# BICD1 (Uncharacterized protein) in Gallus gallus

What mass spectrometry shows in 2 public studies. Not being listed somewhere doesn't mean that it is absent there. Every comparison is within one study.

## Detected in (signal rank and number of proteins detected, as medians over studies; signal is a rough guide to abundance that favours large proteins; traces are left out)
• chondrogenic micromass culture	#2800 of 5900 (1 study)
• brain	#4300 of 6300 (1 study)

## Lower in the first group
• chondrogenic micromass cultures from chicken embryonic limb bud chondroprogenitor cells; day 15 vs day 1 of chondrogenic culture: 1.9x (n=3)
• chondrogenic micromass cultures from chicken embryonic limb bud chondroprogenitor cells; day 6 vs day 1 of chondrogenic culture: 1.5x (n=3)